== Erlin2 Erlin-2 in Rattus norvegicus ==

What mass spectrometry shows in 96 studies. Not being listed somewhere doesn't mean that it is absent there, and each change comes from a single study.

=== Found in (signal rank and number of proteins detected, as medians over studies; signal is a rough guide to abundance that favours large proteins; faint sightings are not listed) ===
- spermatids — no. 240 of 4200 (1 study)
- spermatocytes — no. 310 of 4300 (1 study)
- Sertoli cells — no. 310 of 4400 (1 study)
- prostate — no. 370 of 3900 (1 study)
- biotube graft — no. 240 of 1600 (1 study)
- glomerulus — no. 530 of 6200 (1 study)
- kidney tubules — no. 590 of 5900 (1 study)
- RCS cells — no. 520 of 3400 (1 study)
- INS-1 cells — no. 670 of 5000 (1 study)
- neurointermediate lobe of pituitary — no. 840 of 7400 (2 studies, 810 to 880)
- cerebellum molecular layer — no. 730 of 5100 (1 study)
- INS-1E cells — no. 830 of 6300 (2 studies, 630 to 1000)
- INS-1 832/13 cells — no. 620 of 3200 (1 study)
- submandibular gland — no. 740 of 4700 (1 study)
- skin — no. 300 of 780 (1 study)
- testis — no. 670 of 3000 (4 studies, 480 to 800)
- left ventricle — no. 960 of 5400 (1 study)
- cortical neurons — no. 750 of 3300 (2 studies, 650 to 860)
- ependymal cells — no. 450 of 1100 (1 study)
- cerebellar white matter — no. 980 of 4900 (1 study)
- medial prefrontal cortex — no. 970 of 4500 (1 study)
- lateral septum — no. 910 of 3800 (1 study)
- heart — no. 940 of 4000 (11 studies, middle half 720 to 980)
- medial amygdala — no. 1000 of 4500 (1 study)
- spinal cord — no. 1200 of 5500 (4 studies, 450 to 3400)
- kidney — no. 1000 of 4000 (6 studies, 740 to 1800)
- cardiomyocyte-neuron co-culture — no. 860 of 2500 (1 study)
- cultured neuronal cells — no. 1400 of 6300 (1 study)
- oligodendrocyte precursor cells — no. 1000 of 3400 (1 study)
- heart left ventricle — no. 1000 of 3300 (4 studies, 300 to 1600)
- nucleus accumbens — no. 1400 of 5900 (2 studies, 1300 to 1400)
- spleen — no. 950 of 2600 (1 study)
- lung — no. 1300 of 5100 (3 studies, 950 to 1500)
- blood — no. 720 of 1400 (1 study)
- liver — no. 1200 of 3300 (12 studies, middle half 920 to 1300)
- heart ventricle — no. 940 of 2100 (1 study)
- right ventricle — no. 1500 of 5300 (1 study)
- cochlea — no. 950 of 2000 (1 study)
- skeletal muscle — no. 1100 of 2600 (2 studies, 810 to 1400)
- hippocampus — no. 1600 of 4600 (8 studies, middle half 1300 to 1800)
- ovary — no. 1100 of 2400 (1 study)
- muscle — no. 880 of 1400 (1 study)
- colon — no. 990 of 1800 (1 study)
- trigeminal ganglion — no. 1700 of 4800 (1 study)
- NR8383 cells — no. 1900 of 6000 (1 study)
- atrial cardiomyocytes — no. 1700 of 4400 (1 study)
- astrocytes — no. 1500 of 3700 (1 study)
- bone marrow mesenchymal stromal cells — no. 2300 of 7300 (1 study)
- PC12 cells — no. 1600 of 3600 (1 study)
- primary hepatocytes — no. 1200 of 2200 (1 study)
- cardiomyocytes — no. 1700 of 4000 (3 studies, 1000 to 1800)
- brain — no. 1600 of 3200 (7 studies, 1300 to 2100)
- primitive heart tube — no. 2400 of 7100 (1 study)
- cardiac fibroblasts — no. 1500 of 2800 (1 study)
- heart primordium — no. 2500 of 7200 (1 study)
- cerebral cortex — no. 1900 of 3900 (1 study)
- neocortex — no. 1800 of 3300 (1 study)
- frontal cortex — no. 2400 of 5800 (2 studies, 1500 to 3300)
- right atrium — no. 2400 of 5700 (1 study)
- left atrium — no. 2400 of 5600 (1 study)
- thymus — no. 2200 of 3800 (1 study)

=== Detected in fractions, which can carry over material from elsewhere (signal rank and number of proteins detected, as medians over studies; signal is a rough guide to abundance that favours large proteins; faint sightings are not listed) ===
- spermatids, manchette — no. 58 of 1700 (1 study)
- INS-1E cells, membranes — no. 410 of 9300 (1 study)
- L6 myoblasts, membranes — no. 560 of 6200 (1 study)
- right ventricle, mitochondria — no. 400 of 2500 (1 study)
- forebrain, nucleus — no. 250 of 850 (1 study)
- cultured neurons, membranes — no. 420 of 2300 (1 study)
- liver, microsomes — no. 860 of 5400 (1 study)
- INS-1E cells, nucleus — no. 1200 of 9300 (1 study)
- frontal cortex, synaptosomes — no. 1200 of 6700 (1 study)
- hippocampus, synaptoneurosomes — no. 1000 of 3800 (1 study)

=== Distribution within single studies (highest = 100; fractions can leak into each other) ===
- testis 100, kidney 64, heart 50, liver 50, down to brain 27
- testis 100, kidney 69, skeletal muscle 42, lung 39
- fractions of INS-1E cells: membranes 100, nucleus 42, whole 37

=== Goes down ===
- 3 days of differentiation vs undifferentiated myoblasts — membrane-enriched fraction of rat L6 myoblast cell line differentiated into myotubes — 1.6× (n=3)
- 7-day myotubes vs undifferentiated myoblasts — membrane-enriched fraction of rat L6 myoblast cell line differentiated into myotubes — 1.9× (n=3)

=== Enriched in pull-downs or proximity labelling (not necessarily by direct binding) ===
- UV crosslinking vs no UV, after pacSph labelling — streptavidin pull-downs of pacSph-labelled sphingolipid-protein complexes from Sgpl1-knockout rat Ins1E cells — 3.6× (n=4, technical repeats)
- catalytically inactive Tent5a M1 pull-down vs uninduced control pull-down — anti-HA pull-downs from rat INS-1E cells — 7× (n=4)
- PDE2A2-mCherry pull-down vs mCherry alone — RFP-Trap pull-downs from neonatal rat ventricular myocytes — quantified only in PDE2A2 bait (n=3)
- PDE3A1-mCherry pull-down vs mCherry alone — RFP-Trap pull-downs from neonatal rat ventricular myocytes — quantified only in PDE3A1 bait (n=3)

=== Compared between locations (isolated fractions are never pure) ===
- membrane fraction vs total lysate — Rattus norvegicus INS-1E cells — 2.2× higher (n=3)
- kidney vs lung — Rattus norvegicus — 2.2× higher (n=8, technical repeats)
- left atrium vs left ventricle — heart tissue of rats — 4.3× lower (n=3)
- lung vs kidney — Rattus norvegicus — 1.9× lower (n=4)
- leg muscle vs kidney — Rattus norvegicus — 1.5× lower (n=4)
- testis vs liver, both fresh frozen — Rattus norvegicus — 2.1× higher (n=4)
- testis vs kidney — Rattus norvegicus — 1.5× higher (n=4)
- testis vs liver — Rattus norvegicus — 1.9× higher (n=3)